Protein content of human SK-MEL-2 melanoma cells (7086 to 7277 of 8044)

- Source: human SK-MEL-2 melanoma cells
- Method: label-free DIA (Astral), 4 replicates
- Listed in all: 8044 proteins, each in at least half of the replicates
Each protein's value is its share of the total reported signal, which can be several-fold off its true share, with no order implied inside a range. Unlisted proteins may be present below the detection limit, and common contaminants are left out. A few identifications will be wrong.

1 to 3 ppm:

- ABITRAM
- ABRACL
- ACSM3
- ADNP2
- AEBP2
- AFG1L
- AKR1C3
- ALDH1L1
- ALS2
- AMOT
- ANTXR1
- APBA3
- AREL1
- ARID3B
- ARMCX5
- ARNT2
- ARSA
- ARV1
- ASTE1
- ATF6B
- AXL
- BACE2
- C9orf40
- C9orf72
- CCDC186
- CCDC61
- CCND3
- CCNE2
- CD82
- CDC42BPG
- CDKN1C
- CEBPZOS
- CELSR2
- CENPM
- CERCAM
- CHST10
- COPRS
- CTBS
- CYLD
- CYP1A1
- DGKQ
- DHDDS
- DNMT3A
- DOT1L
- DPH7
- DRAM2
- DSTYK
- DTD2
- ELOVL7
- ENDOV
- FAM118A
- FAM98C
- FANCB
- FBXO42
- FBXO44
- FBXW2
- FGF1
- FLYWCH1
- FNIP1
- FOXJ2
- FRS2
- GDPD1
- GEN1
- GFOD2
- GLCCI1
- GYPC
- HMGXB3
- HOMER1
- HPSE
- IFT46
- ISY1
- KCNN2
- KCTD1
- KCTD12
- KMT5A
- LCOR
- LDAF1
- LDHD
- LIN37
- LRRC58
- MANEA
- MAPK8IP3
- MBTPS2
- MED26
- MEX3D
- MGST3
- MINDY2
- MLLT6
- MPLKIP
- MRAS
- MRTFA
- MTSS2
- MVB12B
- N4BP2
- NDST1
- NDUFB1
- NEIL2
- NEU3
- NHSL3
- NSD1
- NSUN3
- NT5DC3
- NUDT18
- OSMR
- PACS2
- PCDH1
- PCDHA10
- PDE5A
- PEX13
- PHF12
- PI15
- PLAUR
- PLCL2
- PLPP1
- POLK
- PPP1R13B
- PRDM15
- PRKCE
- PRR3
- PTPMT1
- PTPRM
- PTPRS
- PUS10
- RAB15
- RAB39B
- RAD51
- RANGRF
- RASSF7
- RBM47
- RBMS1
- RCBTB1
- RGPD8/RGPD5
- RHBDF1
- RHOF
- ROBO1
- RPP21
- RUNDC1
- RWDD2B
- SAMD8
- SATB2
- SAV1
- SELENOO
- SEMA4C
- SENP5
- SFR1
- SGO1
- SHROOM3
- SLC19A2
- SLC25A51/SLC25A52
- SLC2A3
- SLC35B1
- SLC35C1
- SMIM20
- SNAPC4
- SNRK
- SNX13
- SOCS6
- SPIN2A/SPIN2B
- SPTBN2
- SRF
- STARD3
- STRIP2
- SYT11
- TCEA2
- TCHP
- TECPR1
- TEPSIN
- TMEM101
- TNK2
- TPGS1
- TPST1
- TPST2
- TRDMT1
- TSPAN31
- TUBA3E/TUBA3C/TUBA3D
- TXNDC15
- UBN2
- USF1
- VHL
- WHAMM
- YAF2
- ZBTB4
- ZBTB43
- ZDHHC6
- ZDHHC7
- ZFAND3
- ZNF131
- ZNF277
- ZNF460
- ZNF644
- ZSCAN25
- ZSCAN26